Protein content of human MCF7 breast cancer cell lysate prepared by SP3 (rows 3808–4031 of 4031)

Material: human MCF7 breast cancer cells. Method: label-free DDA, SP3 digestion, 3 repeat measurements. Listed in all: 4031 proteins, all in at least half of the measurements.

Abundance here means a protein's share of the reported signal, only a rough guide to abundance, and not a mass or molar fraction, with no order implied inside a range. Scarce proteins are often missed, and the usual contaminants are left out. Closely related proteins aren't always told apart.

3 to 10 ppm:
Symbol	Protein id	Protein name
AATF	Q9NY61	Protein AATF
ABCB8	Q9NUT2	Mitochondrial potassium channel ATP-binding subunit
ACY1	Q03154	Aminoacylase-1
ADGRG1	Q9Y653	Adhesion G-protein coupled receptor G1
AGAP3	Q96P47	Arf-GAP with GTPase, ANK repeat and PH domain-containing protein 3
ANKRD27	Q96NW4	Ankyrin repeat domain-containing protein 27
APP	P05067	Amyloid-beta precursor protein
ATG101	Q9BSB4	Autophagy-related protein 101
BANP	Q8N9N5	Protein BANP
BCAR1	P56945	Breast cancer anti-estrogen resistance protein 1
BRAP	Q7Z569	BRCA1-associated protein
BTAF1	O14981	TATA-binding protein-associated factor 172
BTD	P43251	Biotinidase
C2orf49	Q9BVC5	Ashwin
CC2D1B	Q5T0F9	Coiled-coil and C2 domain-containing protein 1B
CCDC117	Q8IWD4	Coiled-coil domain-containing protein 117
CCDC134	Q9H6E4	Coiled-coil domain-containing protein 134
CCNL1	Q9UK58	Cyclin-L1
CDKN2AIP	Q9NXV6	CDKN2A-interacting protein
CLP1	Q92989	Polyribonucleotide 5'-hydroxyl-kinase Clp1
COMMD3	Q9UBI1	COMM domain-containing protein 3
CRADD	P78560	Death domain-containing protein CRADD
CRIPT	Q9P021	Cysteine-rich PDZ-binding protein
CRYZL1	O95825	Quinone oxidoreductase-like protein 1
DDX55	Q8NHQ9	ATP-dependent RNA helicase DDX55
DDX59	Q5T1V6	Probable ATP-dependent RNA helicase DDX59
DGKA	P23743	Diacylglycerol kinase alpha
DIPK2A	Q8NDZ4	Divergent protein kinase domain 2A
DNAJB2	P25686	DnaJ homolog subfamily B member 2
DPAGT1	Q9H3H5	UDP-N-acetylglucosamine--dolichyl-phosphate N-acetylglucosaminephosphotransferase
DUSP12	Q9UNI6	Dual specificity protein phosphatase 12
EIF1AD	Q8N9N8	Probable RNA-binding protein EIF1AD
ENPP1	P22413	Ectonucleotide pyrophosphatase/phosphodiesterase family member 1
EPN3	Q9H201	Epsin-3
ERBIN	Q96RT1	Erbin
EXOC6	Q8TAG9	Exocyst complex component 6
FAM107B	Q9H098	Protein FAM107B
FAM213B	A0A2P0CTH9	Prostamide/prostaglandin F synthase
FDX1	P10109	Adrenodoxin, mitochondrial
GDPGP1	Q6ZNW5	GDP-D-glucose phosphorylase 1
GEMIN2	O14893	Gem-associated protein 2
GFER	P55789	FAD-linked sulfhydryl oxidase ALR
GXYLT1	Q4G148	Glucoside xylosyltransferase 1
HERC2	O95714	E3 ubiquitin-protein ligase HERC2
HPS6	Q86YV9	BLOC-2 complex member HPS6
ICA1	Q05084	Islet cell autoantigen 1
IFIT5	Q13325	Interferon-induced protein with tetratricopeptide repeats 5
IGFBP2	P18065	Insulin-like growth factor-binding protein 2
IKBIP	Q70UQ0	Inhibitor of nuclear factor kappa-B kinase-interacting protein
INTS8	Q75QN2	Integrator complex subunit 8
ITPR2	Q14571	Inositol 1,4,5-trisphosphate-gated calcium channel ITPR2
ITSN2	Q9NZM3	Intersectin-2
KIAA1143	Q96AT1	Uncharacterized protein KIAA1143
LMCD1	Q9NZU5	LIM and cysteine-rich domains protein 1
LPIN3	Q9BQK8	Phosphatidate phosphatase LPIN3
MAGED1	Q9Y5V3	Melanoma-associated antigen D1
MARK3	P27448	MAP/microtubule affinity-regulating kinase 3
MAU2	Q9Y6X3	MAU2 chromatid cohesion factor homolog
MED16	Q9Y2X0	Mediator of RNA polymerase II transcription subunit 16
MFN2	O95140	Mitofusin-2
MGAT1	P26572	Alpha-1,3-mannosyl-glycoprotein 2-beta-N-acetylglucosaminyltransferase
MICU1	Q9BPX6	Calcium uptake protein 1, mitochondrial
MINPP1	Q9UNW1	Multiple inositol polyphosphate phosphatase 1
MRPL34	Q9BQ48	Large ribosomal subunit protein bL34m
MRPS14	O60783	Small ribosomal subunit protein uS14m
MRTFB	Q9ULH7	Myocardin-related transcription factor B
MTSS2	Q765P7	Protein MTSS 2
NCKIPSD	Q9NZQ3	NCK-interacting protein with SH3 domain
NFKBIB	Q15653	NF-kappa-B inhibitor beta
NOC3L	Q8WTT2	Nucleolar complex protein 3 homolog
NOL11	Q9H8H0	Nucleolar protein 11
NOM1	Q5C9Z4	Nucleolar MIF4G domain-containing protein 1
NOMO1	Q15155	BOS complex subunit NOMO1
NSMCE2	Q96MF7	E3 SUMO-protein ligase NSE2
NTAQ1	Q96HA8	Protein N-terminal glutamine amidohydrolase
OPA3	Q9H6K4	Optic atrophy 3 protein
ORMDL3	Q8N138	ORM1-like protein 3
OTUD7B	Q6GQQ9	OTU domain-containing protein 7B
PATL1	Q86TB9	Protein PAT1 homolog 1
PBX1	P40424	Pre-B-cell leukemia transcription factor 1
PDHX	O00330	Pyruvate dehydrogenase protein X component, mitochondrial
PDP1	Q9P0J1	[Pyruvate dehydrogenase [acetyl-transferring]]-phosphatase 1, mitochondrial
PELO	Q9BRX2	Protein pelota homolog
PHACTR4	Q8IZ21	Phosphatase and actin regulator 4
PHAX	Q9H814	Phosphorylated adapter RNA export protein
PHF3	Q92576	PHD finger protein 3
PI4KA	P42356	Phosphatidylinositol 4-kinase alpha
PIK3C2A	O00443	Phosphatidylinositol 4-phosphate 3-kinase C2 domain-containing subunit alpha
PIK3C2B	O00750	Phosphatidylinositol 4-phosphate 3-kinase C2 domain-containing subunit beta
PKP2	Q99959	Plakophilin-2
POGK	Q9P215	Pogo transposable element with KRAB domain
PRPF18	Q99633	Pre-mRNA-splicing factor 18
PTBP2	Q9UKA9	Polypyrimidine tract-binding protein 2
PTP4A1	Q93096	Protein tyrosine phosphatase type IVA 1
RAB43	Q86YS6	Ras-related protein Rab-43
RAPH1	Q70E73	Ras-associated and pleckstrin homology domains-containing protein 1
RBM34	P42696	RNA-binding protein 34
RBM5	P52756	RNA-binding protein 5
RBPJ	Q06330	Recombining binding protein suppressor of hairless
REEP3	Q6NUK4	Receptor expression-enhancing protein 3
RIGI	O95786	Antiviral innate immune response receptor RIG-I
RNASEH2C	Q8TDP1	Ribonuclease H2 subunit C
RNASEL	Q05823	2-5A-dependent ribonuclease
ROBO1	Q9Y6N7	Roundabout homolog 1
RRP7A	Q9Y3A4	Ribosomal RNA-processing protein 7 homolog A
RRP9	O43818	U3 small nucleolar RNA-interacting protein 2
SAMD1	Q6SPF0	Sterile alpha motif domain-containing protein 1
SEPTIN10	Q9P0V9	Septin-10
SIGMAR1	Q99720	Sigma non-opioid intracellular receptor 1
SLC25A17	O43808	Peroxisomal membrane protein PMP34
SLC30A5	Q8TAD4	Proton-coupled zinc antiporter SLC30A5
SLC35F6	Q8N357	Solute carrier family 35 member F6
SLC39A10	Q9ULF5	Zinc transporter ZIP10
SLC4A7	Q9Y6M7	Sodium bicarbonate cotransporter 3
SNAP23	O00161	Synaptosomal-associated protein 23
SNX15	Q9NRS6	Sorting nexin-15
STX3	Q13277	Syntaxin-3
SYTL1	Q8IYJ3	Synaptotagmin-like protein 1
SYTL4	Q96C24	Synaptotagmin-like protein 4
TAF5	Q15542	Transcription initiation factor TFIID subunit 5
TIMMDC1	Q9NPL8	Complex I assembly factor TIMMDC1, mitochondrial
TLE3	Q04726	Transducin-like enhancer protein 3
TMCC1	O94876	Transmembrane and coiled-coil domains protein 1
TMEM209	Q96SK2	Transmembrane protein 209
TMEM70	Q9BUB7	Transmembrane protein 70, mitochondrial
TSPYL5	Q86VY4	Testis-specific Y-encoded-like protein 5
TTC17	Q96AE7	Tetratricopeptide repeat protein 17
TTC4	O95801	Tetratricopeptide repeat protein 4
TTI2	Q6NXR4	TELO2-interacting protein 2
TUFT1	Q9NNX1	Tuftelin
TUT1	Q9H6E5	Speckle targeted PIP5K1A-regulated poly(A) polymerase
UBAP2	Q5T6F2	Ubiquitin-associated protein 2
UBR3	Q6ZT12	E3 ubiquitin-protein ligase UBR3
UBXN6	Q9BZV1	UBX domain-containing protein 6
USF2/USF1	Q15853	Upstream stimulatory factor 2
USP19	O94966	Ubiquitin carboxyl-terminal hydrolase 19
WDR55	Q9H6Y2	WD repeat-containing protein 55
WDR70	Q9NW82	WD repeat-containing protein 70
XIAP	P98170	E3 ubiquitin-protein ligase XIAP
ZNF24	P17028	Zinc finger protein 24
ZNF512	Q96ME7	Zinc finger protein 512
ZNFX1	Q9P2E3	NFX1-type zinc finger-containing protein 1

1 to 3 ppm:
Gene name	Accession	Protein
ABHD17C/ABHD17A	Q6PCB6	Alpha/beta hydrolase domain-containing protein 17C
ACP6	Q9NPH0	Lysophosphatidic acid phosphatase type 6
ADCK5	Q3MIX3	Uncharacterized aarF domain-containing protein kinase 5
ARHGAP10	A1A4S6	Rho GTPase-activating protein 10
ASCC1	Q8N9N2	Activating signal cointegrator 1 complex subunit 1
ATP6V0A2	Q9Y487	V-type proton ATPase 116 kDa subunit a 2
BAZ2A	Q9UIF9	Bromodomain adjacent to zinc finger domain protein 2A
BORCS6	Q96GS4	BLOC-1-related complex subunit 6
CAB39L	Q9H9S4	Calcium-binding protein 39-like
CALCOCO1	Q9P1Z2	Calcium-binding and coiled-coil domain-containing protein 1
CAMSAP2	Q08AD1	Calmodulin-regulated spectrin-associated protein 2
CASP2	P42575	Caspase-2
CDK19/CDK8	Q9BWU1	Cyclin-dependent kinase 19
CDKN1A	P38936	Cyclin-dependent kinase inhibitor 1
CHP1	Q99653	Calcineurin B homologous protein 1
CKB	P12277	Creatine kinase B-type
CTNND2/PKP4	Q9UQB3	Catenin delta-2
CUL7	Q14999	Cullin-7
DPCD	Q9BVM2	Protein DPCD
DTD2	Q96FN9	D-aminoacyl-tRNA deacylase 2
DUS3L	Q96G46	tRNA-dihydrouridine(47) synthase [NAD(P)(+)]-like
EHBP1L1	Q8N3D4	EH domain-binding protein 1-like protein 1
ENDOG	Q14249	Endonuclease G, mitochondrial
EPHA2	P29317	Ephrin type-A receptor 2
ESF1	Q9H501	ESF1 homolog
FAM20B	O75063	Glycosaminoglycan xylosylkinase
FARS2	O95363	Phenylalanine--tRNA ligase, mitochondrial
FHIP2B	Q86V87	FHF complex subunit HOOK-interacting protein 2B
GGA2	Q9UJY4	ADP-ribosylation factor-binding protein GGA2
GGPS1	O95749	Geranylgeranyl pyrophosphate synthase
GINS3	Q9BRX5	DNA replication complex GINS protein PSF3
GLIPR2	Q9H4G4	Golgi-associated plant pathogenesis-related protein 1
GTPBP1	O00178	GTP-binding protein 1
HDAC3	O15379	Histone deacetylase 3
HMGN3	Q15651	High mobility group nucleosome-binding domain-containing protein 3
HUS1	O60921	Checkpoint protein HUS1
INTS12	Q96CB8	Integrator complex subunit 12
IRAK1	P51617	Interleukin-1 receptor-associated kinase 1
ITFG1	Q8TB96	T-cell immunomodulatory protein
KDM5C	P41229	Lysine-specific demethylase 5C
KHDC4	Q7Z7F0	KH homology domain-containing protein 4
KIF11	P52732	Kinesin-like protein KIF11
LDAH	Q9H6V9	Lipid droplet-associated hydrolase
LMO7	Q8WWI1	LIM domain only protein 7
MAP2	P11137	Microtubule-associated protein 2
MARCKS	P29966	Myristoylated alanine-rich C-kinase substrate
MARS2	Q96GW9	Methionine--tRNA ligase, mitochondrial
MGME1	Q9BQP7	Mitochondrial genome maintenance exonuclease 1
MRM3	Q9HC36	rRNA methyltransferase 3, mitochondrial
N4BP3	O15049	NEDD4-binding protein 3
NOL10	Q9BSC4	Nucleolar protein 10
P3H1	Q32P28	Prolyl 3-hydroxylase 1
POLR1A	O95602	DNA-directed RNA polymerase I subunit RPA1
POMT1	Q9Y6A1	Protein O-mannosyl-transferase 1
PPP1R2B/PPP1R2	Q6NXS1	Protein phosphatase inhibitor 2 family member B
PTPRG	P23470	Receptor-type tyrosine-protein phosphatase gamma
RAB12	Q6IQ22	Ras-related protein Rab-12
RBBP8NL	Q8NC74	RBBP8 N-terminal-like protein
RHOBTB3	O94955	Rho-related BTB domain-containing protein 3
RSBN1	Q5VWQ0	Lysine-specific demethylase 9
SCFD2	Q8WU76	Sec1 family domain-containing protein 2
SDHAF2	Q9NX18	Succinate dehydrogenase assembly factor 2, mitochondrial
SERPINA10	Q9UK55	Protein Z-dependent protease inhibitor
SLC35A1	P78382	CMP-sialic acid transporter
SMIM12	Q96EX1	Small integral membrane protein 12
SPG7	Q9UQ90	Mitochondrial inner membrane m-AAA protease component paraplegin
STIM1	Q13586	Stromal interaction molecule 1
TBP/TBPL2	P20226	TATA-box-binding protein
TDP1	Q9NUW8	Tyrosyl-DNA phosphodiesterase 1
TGFBRAP1	Q8WUH2	Transforming growth factor-beta receptor-associated protein 1
TMEM223	A0PJW6	Transmembrane protein 223
TMEM41A	Q96HV5	Transmembrane protein 41A
TTC5	Q8N0Z6	Tetratricopeptide repeat protein 5
UAP1	Q16222	UDP-N-acetylhexosamine pyrophosphorylase
UBP1	Q9NZI7	Upstream-binding protein 1
UQCC1	Q9NVA1	Ubiquinol-cytochrome c reductase complex assembly factor 1
UTP18	Q9Y5J1	U3 small nucleolar RNA-associated protein 18 homolog
UTP4	Q969X6	U3 small nucleolar RNA-associated protein 4 homolog
YTHDF3	Q7Z739	YTH domain-containing family protein 3
ZFTRAF1	P0DTL6	Zinc finger TRAF-type-containing protein 1
ZMYM4	Q5VZL5	Zinc finger MYM-type protein 4
ZNF280C	Q8ND82	Zinc finger protein 280C